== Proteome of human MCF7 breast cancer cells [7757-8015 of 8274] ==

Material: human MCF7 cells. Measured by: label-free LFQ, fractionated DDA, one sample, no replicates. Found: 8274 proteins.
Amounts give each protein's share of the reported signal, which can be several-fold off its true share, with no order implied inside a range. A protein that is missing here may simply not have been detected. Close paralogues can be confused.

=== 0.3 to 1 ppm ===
- AADAT – Kynurenine/alpha-aminoadipate aminotransferase, mitochondrial [Q8N5Z0]
- ABHD17A – Alpha/beta hydrolase domain-containing protein 17A [Q96GS6]
- ABTB1 – Ankyrin repeat and BTB/POZ domain-containing protein 1 [Q969K4]
- ACOT11 – Acyl-coenzyme A thioesterase 11 [Q8WXI4]
- ACTL8 – Actin-like protein 8 [Q9H568]
- ACVR1 – Activin receptor type-1 [Q04771]
- ADGRL2 – Adhesion G protein-coupled receptor L2 [O95490]
- ADGRL3 – Adhesion G protein-coupled receptor L3 [Q9HAR2]
- AKIRIN2 – Akirin-2 [Q53H80]
- AMER1 – APC membrane recruitment protein 1 [Q5JTC6]
- APEX2 – DNA-(apurinic or apyrimidinic site) endonuclease 2 [Q9UBZ4]
- ARHGAP11A – Rho GTPase-activating protein 11A [Q6P4F7]
- ARV1 – Protein ARV1 [Q9H2C2]
- ASB3 – Ankyrin repeat and SOCS box protein 3 [Q9Y575]
- ATP11A – Phospholipid-transporting ATPase IH [P98196]
- ATP8B2 – Phospholipid-transporting ATPase ID [P98198]
- ATPSCKMT – ATP synthase subunit C lysine N-methyltransferase [Q6P4H8]
- ATXN7L3 – Ataxin-7-like protein 3 [Q14CW9]
- B3GALNT2 – UDP-GalNAc:beta-1,3-N-acetylgalactosaminyltransferase 2 [Q8NCR0]
- B4DG31 – Plastin-3
- B4DTP6 – cDNA FLJ56908, highly similar to MORC family CW-type zinc finger 4
- B4DYS2 – cDNA FLJ53246, moderately similar to Zinc finger protein 451
- B4GALNT1 – Beta-1,4 N-acetylgalactosaminyltransferase 1 [Q00973]
- B7Z582 – Annexin
- BAZ2B – Bromodomain adjacent to zinc finger domain protein 2B [Q9UIF8]
- BCAS4 – Breast carcinoma amplified sequence 4 [A0A0C4DH49]
- BCL3 – B-cell lymphoma 3 protein [P20749]
- BEND7 – BEN domain-containing protein 7 [Q8N7W2]
- BICD1 – Protein bicaudal D homolog 1 [Q96G01]
- BMPR1A – Bone morphogenetic protein receptor type-1A [P36894]
- BRMS1 – Breast cancer metastasis-suppressor 1 [Q9HCU9]
- C15orf61 – Uncharacterized protein C15orf61 [A6NNL5]
- C1QTNF6 – Complement C1q tumor necrosis factor-related protein 6 [Q9BXI9]
- CASP8AP2 – CASP8-associated protein 2 [Q9UKL3]
- CCDC14 – Coiled-coil domain-containing protein 14 [Q49A88]
- CCDC77 – Coiled-coil domain-containing protein 77 [Q9BR77]
- CDC7 – Cell division cycle 7-related protein kinase [O00311]
- CENPA – Histone H3-like centromeric protein A [P49450]
- CENPL – Centromere protein L [Q8N0S6]
- CENPN – Centromere protein N [Q96H22]
- CFAP418 – Cilia- and flagella-associated protein 418 [Q96NL8]
- CFAP97 – Cilia- and flagella-associated protein 97 [Q9P2B7]
- CKAP2L – Cytoskeleton-associated protein 2-like [Q8IYA6]
- CNKSR3 – Connector enhancer of kinase suppressor of ras 3 [Q6P9H4]
- COQ10B – Coenzyme Q-binding protein COQ10 homolog B, mitochondrial [Q9H8M1]
- CPAP – Centrosomal P4.1-associated protein [Q9HC77]
- CYB5D2 – Neuferricin [Q8WUJ1]
- CYREN – Cell cycle regulator of non-homologous end joining [Q9BWK5]
- DAPK2 – Death-associated protein kinase 2 [Q9UIK4]
- DCAF12 – DDB1- and CUL4-associated factor 12 [Q5T6F0]
- DEF8 – Differentially expressed in FDCP 8 homolog [Q6ZN54]
- DENND3 – DENN domain-containing protein 3 [A2RUS2]
- DENND6A – Protein DENND6A [Q8IWF6]
- DEPDC1 – DEP domain-containing protein 1A [Q5TB30]
- DMPK – Myotonin-protein kinase [Q09013]
- E2F5 – Transcription factor E2F5 [Q15329]
- EDEM1 – ER degradation-enhancing alpha-mannosidase-like protein 1 [Q92611]
- ENDOG – Endonuclease G, mitochondrial [Q14249]
- EPHB2 – Ephrin type-B receptor 2 [P29323]
- EPHX4 – Epoxide hydrolase 4 [Q8IUS5]
- ETNK1 – Ethanolamine kinase 1 [Q9HBU6]
- EXO1 – Exonuclease 1 [Q9UQ84]
- EXT1 – Exostosin-1 [Q16394]
- EXTL2 – Exostosin-like 2 [Q9UBQ6]
- F4ZW66 – NF110b
- FAM193B – Protein FAM193B [Q96PV7]
- FAM76A – Protein FAM76A [Q8TAV0]
- FANCE – Fanconi anemia group E protein [Q9HB96]
- FBXO17 – F-box only protein 17 [Q96EF6]
- FBXO33 – F-box only protein 33 [Q7Z6M2]
- FCHO1 – F-BAR domain only protein 1 [O14526]
- FEM1A – Protein fem-1 homolog A [Q9BSK4]
- FHIP1A – FHF complex subunit HOOK-interacting protein 1A [Q05DH4]
- FKBP7 – Peptidyl-prolyl cis-trans isomerase FKBP7 [Q9Y680]
- FOSB – Protein FosB [P53539]
- FOXO1 – Forkhead box protein O1 [Q12778]
- FPGT – Fucose-1-phosphate guanylyltransferase [O14772]
- FZR1 – Fizzy-related protein homolog [Q9UM11]
- GALNT18 – Polypeptide N-acetylgalactosaminyltransferase 18 [Q6P9A2]
- GAS2L1 – GAS2-like protein 1 [Q99501]
- GATA6 – Transcription factor GATA-6 [Q92908]
- GJA1 – Gap junction alpha-1 protein [P17302]
- GK5 – Glycerol kinase 5 [Q6ZS86]
- GPATCH3 – G patch domain-containing protein 3 [Q96I76]
- GPBP1L1 – Vasculin-like protein 1 [Q9HC44]
- GPN2 – GPN-loop GTPase 2 [Q9H9Y4]
- GPRASP2 – G-protein coupled receptor-associated sorting protein 2 [Q96D09]
- GPRC5B – G-protein coupled receptor family C group 5 member B [Q9NZH0]
- H2BNB9 – ETV6/INO80D fusion protein
- HBP1 – HMG box-containing protein 1 [O60381]
- HCFC2 – Host cell factor 2 [Q9Y5Z7]
- HERC3 – Probable E3 ubiquitin-protein ligase HERC3 [Q15034]
- HIVEP1 – Zinc finger protein 40 [P15822]
- HMBOX1 – Homeobox-containing protein 1 [Q6NT76]
- HROB – Homologous recombination OB-fold protein [Q8N3J3]
- IFT70B/IFT70A – Intraflagellar transport protein 70B [Q8N4P2]
- IL13RA1 – Interleukin-13 receptor subunit alpha-1 [P78552]
- IMMP2L – Mitochondrial inner membrane protease subunit 2 [Q96T52]
- ING2 – Inhibitor of growth protein 2 [Q9H160]
- IQCE – IQ domain-containing protein E [Q6IPM2]
- IRX4 – Iroquois-class homeodomain protein IRX-4 [P78413]
- JMJD8 – JmjC domain-containing protein 8 [Q96S16]
- JOSD2 – Josephin-2 [Q8TAC2]
- JPH2 – Junctophilin-2 [Q9BR39]
- KAZN – Kazrin [Q674X7]
- KCTD1 – BTB/POZ domain-containing protein KCTD1 [Q719H9]
- KCTD21 – BTB/POZ domain-containing protein KCTD21 [Q4G0X4]
- KDM4C – Lysine-specific demethylase 4C [Q9H3R0]
- KLF12 – Krueppel-like factor 12 [Q9Y4X4]
- KLHL26 – Kelch-like protein 26 [Q53HC5]
- KLHL9 – Kelch-like protein 9 [Q9P2J3]
- KMT5B – Histone-lysine N-methyltransferase KMT5B [Q4FZB7]
- KSR1 – Kinase suppressor of Ras 1 [Q8IVT5]
- KXD1 – KxDL motif-containing protein 1 [Q9BQD3]
- LIAS – Lipoyl synthase, mitochondrial [O43766]
- LIN37 – Protein lin-37 homolog [Q96GY3]
- LNX2 – Ligand of Numb protein X 2 [Q8N448]
- LRRC45 – Leucine-rich repeat-containing protein 45 [Q96CN5]
- MAP2K5 – Dual specificity mitogen-activated protein kinase kinase 5 [Q13163]
- MAPK9 – Mitogen-activated protein kinase 9 [P45984]
- MAST2 – Microtubule-associated serine/threonine-protein kinase 2 [Q6P0Q8]
- MAST3 – Microtubule-associated serine/threonine-protein kinase 3 [O60307]
- MBIP – MAP3K12-binding inhibitory protein 1 [Q9NS73]
- MBTD1 – MBT domain-containing protein 1 [Q05BQ5]
- MDM2 – E3 ubiquitin-protein ligase Mdm2 [Q00987]
- ME3 – NADP-dependent malic enzyme, mitochondrial [Q16798]
- MECOM – Histone-lysine N-methyltransferase MECOM [Q03112]
- METRN – Meteorin [Q9UJH8]
- METTL21A – Protein N-lysine methyltransferase METTL21A [Q8WXB1]
- MFAP3 – Microfibril-associated glycoprotein 3 [P55082]
- MFSD4B – Sodium-dependent glucose transporter 1 [Q5TF39]
- MOB1B – MOB kinase activator 1B [Q7L9L4]
- MON1A – Vacuolar fusion protein MON1 homolog A [Q86VX9]
- MPHOSPH9 – M-phase phosphoprotein 9 [Q99550]
- MTRF1 – Peptide chain release factor 1, mitochondrial [O75570]
- MTSS1 – Protein MTSS 1 [O43312]
- NAPEPLD – N-acyl-phosphatidylethanolamine-hydrolyzing phospholipase D [Q6IQ20]
- NAT9 – Alpha/beta-tubulin-N-acetyltransferase 9 [Q9BTE0]
- NCKAP5L – NCK associated protein 5 like [H7C1V4]
- NFIX – Nuclear factor 1 X-type [Q14938]
- NKIRAS1 – NF-kappa-B inhibitor-interacting Ras-like protein 1 [Q9NYS0]
- NR1H2 – Oxysterols receptor LXR-beta [P55055]
- NXT2 – NTF2-related export protein 2 [Q9NPJ8]
- OTUD3 – OTU domain-containing protein 3 [Q5T2D3]
- PCBP4 – Poly(rC)-binding protein 4 [P57723]
- PCMTD2 – Protein-L-isoaspartate O-methyltransferase domain-containing protein 2 [Q9NV79]
- PDE7A – High affinity 3',5'-cyclic-AMP phosphodiesterase 7A [Q13946]
- PEX11A – Peroxisomal membrane protein 11A [O75192]
- PEX26 – Peroxisome assembly protein 26 [Q7Z412]
- PGS1 – CDP-diacylglycerol--glycerol-3-phosphate 3-phosphatidyltransferase, mitochondrial [Q32NB8]
- PHF19 – PHD finger protein 19 [Q5T6S3]
- PHLPP1 – PH domain leucine-rich repeat-containing protein phosphatase 1 [O60346]
- PIGG – GPI ethanolamine phosphate transferase 2, catalytic subunit [Q5H8A4]
- PITX1 – Pituitary homeobox 1 [P78337]
- PLCB1 – 1-phosphatidylinositol 4,5-bisphosphate phosphodiesterase beta-1 [Q9NQ66]
- PLEKHB2 – Pleckstrin homology domain-containing family B member 2 [Q96CS7]
- PMEPA1 – Protein TMEPAI [Q969W9]
- PMS2CL – Protein PMS2CL [Q68D20]
- POC1A – POC1 centriolar protein homolog A [Q8NBT0]
- POMGNT2 – Protein O-linked-mannose beta-1,4-N-acetylglucosaminyltransferase 2 [Q8NAT1]
- PORCN – Protein-serine O-palmitoleoyltransferase porcupine [Q9H237]
- PPIP5K1 – Inositol hexakisphosphate and diphosphoinositol-pentakisphosphate kinase 1 [Q6PFW1]
- PPM1L – Protein phosphatase 1L [Q5SGD2]
- PRIMPOL – DNA-directed primase/polymerase protein [Q96LW4]
- PROSER3 – Proline and serine rich 3 [A0A2R8Y8D9]
- PRPF40B – Pre-mRNA-processing factor 40 homolog B [Q6NWY9]
- RAB39A – Ras-related protein Rab-39A [Q14964]
- RAB3IL1 – Guanine nucleotide exchange factor for Rab-3A [Q8TBN0]
- RAB9B – Ras-related protein Rab-9B [Q9NP90]
- RAD9A – Cell cycle checkpoint control protein RAD9A [Q99638]
- RAPGEF1 – Rap guanine nucleotide exchange factor 1 [Q13905]
- RASSF3 – Ras association domain-containing protein 3 [Q86WH2]
- RFX3/RFX2 – Transcription factor RFX3 [P48380]
- RGP1 – RAB6A-GEF complex partner protein 2 [Q92546]
- RGS12 – Regulator of G-protein signaling 12 [O14924]
- RIC1 – Guanine nucleotide exchange factor subunit RIC1 [Q4ADV7]
- RNF130 – E3 ubiquitin-protein ligase RNF130 [Q86XS8]
- RNF168 – E3 ubiquitin-protein ligase RNF168 [Q8IYW5]
- RNF187 – E3 ubiquitin-protein ligase RNF187 [Q5TA31]
- RNF4 – E3 ubiquitin-protein ligase RNF4 [P78317]
- RNF8 – E3 ubiquitin-protein ligase RNF8 [O76064]
- RNFT2 – E3 ubiquitin-protein ligase RNFT2 [Q96EX2]
- RWDD2A – RWD domain-containing protein 2A [Q9UIY3]
- RWDD3 – RWD domain-containing protein 3 [Q9Y3V2]
- SAYSD1 – SAYSvFN domain-containing protein 1 [Q9NPB0]
- SCYL3 – Protein-associating with the carboxyl-terminal domain of ezrin [X6RHX1]
- SEPTIN5 – Septin-5 [Q99719]
- SESTD1 – SEC14 domain and spectrin repeat-containing protein 1 [Q86VW0]
- SETD5 – Histone-lysine N-methyltransferase SETD5 [Q9C0A6]
- SGK3 – Serine/threonine-protein kinase Sgk3 [Q96BR1]
- SGMS1 – Phosphatidylcholine:ceramide cholinephosphotransferase 1 [Q86VZ5]
- SGMS2 – Phosphatidylcholine:ceramide cholinephosphotransferase 2 [Q8NHU3]
- SGO1 – Shugoshin 1 [Q5FBB7]
- SH3BP2 – SH3 domain-binding protein 2 [P78314]
- SH3YL1 – SH3 domain-containing YSC84-like protein 1 [Q96HL8]
- SHFL – Shiftless antiviral inhibitor of ribosomal frameshifting protein [Q9NUL5]
- SHPRH – E3 ubiquitin-protein ligase SHPRH [Q149N8]
- SLC25A42 – Mitochondrial coenzyme A transporter SLC25A42 [Q86VD7]
- SLC26A11 – Sodium-independent sulfate anion transporter [Q86WA9]
- SLC35C1 – GDP-fucose transporter 1 [Q96A29]
- SLC4A11 – Solute carrier family 4 member 11 [Q8NBS3]
- SLF2 – SMC5-SMC6 complex localization factor protein 2 [Q8IX21]
- SLITRK5 – SLIT and NTRK-like protein 5 [O94991]
- SNAPC5 – snRNA-activating protein complex subunit 5 [O75971]
- SNCB – Beta-synuclein [Q16143]
- SPA17 – Sperm surface protein Sp17 [Q15506]
- SPATA2 – Spermatogenesis-associated protein 2 [Q9UM82]
- SPIN4 – Spindlin-4 [Q56A73]
- SPPL2B – Signal peptide peptidase-like 2B [Q8TCT7]
- SRSF8 – Serine/arginine-rich splicing factor 8 [Q9BRL6]
- SSH1 – Protein phosphatase Slingshot homolog 1 [Q8WYL5]
- STAMBPL1 – AMSH-like protease [Q96FJ0]
- STARD13 – StAR-related lipid transfer protein 13 [Q9Y3M8]
- SUPT3H – Transcription initiation protein SPT3 homolog [O75486]
- TAF1B – TATA box-binding protein-associated factor RNA polymerase I subunit B [Q53T94]
- TAFAZZIN – Tafazzin [Q16635]
- TATDN3 – Deoxyribonuclease TATDN3 [Q17R31]
- TBC1D16 – TBC1 domain family member 16 [Q8TBP0]
- TBCCD1 – TBCC domain-containing protein 1 [Q9NVR7]
- TCF7L2 – Transcription factor 7-like 2 [Q9NQB0]
- THUMPD2 – U6 snRNA (guanine-N(2))-methyltransferase THUMPD2 [Q9BTF0]
- TICAM1 – TIR domain-containing adapter molecule 1 [Q8IUC6]
- TIFA – TRAF-interacting protein with FHA domain-containing protein A [Q96CG3]
- TMEM135 – Transmembrane protein 135 [Q86UB9]
- TMEM138 – Transmembrane protein 138 [Q9NPI0]
- TMEM267 – Transmembrane protein 267 [Q0VDI3]
- TMEM62 – Transmembrane protein 62 [Q0P6H9]
- TMEM63A – Mechanosensitive cation channel TMEM63A [O94886]
- TMEM67 – Meckelin [Q5HYA8]
- TOPORS – E3 ubiquitin-protein ligase Topors [Q9NS56]
- TPGS1 – Tubulin polyglutamylase complex subunit 1 [Q6ZTW0]
- TRAF5 – TNF receptor-associated factor 5 [O00463]
- TSPAN9 – Tetraspanin-9 [O75954]
- TTC39B – Tetratricopeptide repeat protein 39B [Q5VTQ0]
- TTLL5 – Tubulin polyglutamylase TTLL5 [Q6EMB2]
- TUBE1 – Tubulin epsilon chain [Q9UJT0]
- UBALD2 – UBA-like domain-containing protein 2 [Q8IYN6]
- UBXN2B – UBX domain-containing protein 2B [Q14CS0]
- UNKL – Unk like zinc finger [E9PDK2]
- USP12 – Ubiquitin carboxyl-terminal hydrolase 12 [O75317]
- UVSSA – UV-stimulated scaffold protein A [Q2YD98]
- VPS54 – Vacuolar protein sorting-associated protein 54 [Q9P1Q0]
- WHR1 – Winged helix repair factor 1 [P49842]
- XBP1 – X-box-binding protein 1 [P17861]
- YDJC – Carbohydrate deacetylase [A8MPS7]
- ZBTB24 – Zinc finger and BTB domain-containing protein 24 [O43167]
- ZBTB48 – Zinc finger and BTB domain-containing protein 48 [P10074]
- ZCCHC2 – Zinc finger CCHC domain-containing protein 2 [Q9C0B9]
- ZMAT5 – Zinc finger matrin-type protein 5 [Q9UDW3]
- ZNF114 – Zinc finger protein 114 [Q8NC26]
- ZNF174 – Zinc finger protein 174 [Q15697]
- ZNF395 – Zinc finger protein 395 [Q9H8N7]
- ZNF496 – Zinc finger protein 496 [Q96IT1]
- ZNF581 – Zinc finger protein 581 [Q9P0T4]
- ZNF616 – Zinc finger protein 616 [Q08AN1]
- ZNF664 – Zinc finger protein 664 [Q8N3J9]
- ZNF672 – Zinc finger protein 672 [Q499Z4]
- ZNF8 – Zinc finger protein 8 [P17098]
- ZXDC – Zinc finger protein ZXDC [Q2QGD7]